Gdf11 Growth/differentiation factor 11 in Mus musculus

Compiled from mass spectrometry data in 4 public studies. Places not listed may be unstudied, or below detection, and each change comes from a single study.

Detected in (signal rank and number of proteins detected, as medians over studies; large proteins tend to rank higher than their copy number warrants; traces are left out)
• cerebrospinal fluid; #1000 of 1900 (3 studies, 550 to 1100)
• posterior presomitic mesoderm; #4600 of 7800 (1 study)
• anterior presomitic mesoderm; #5300 of 7800 (1 study)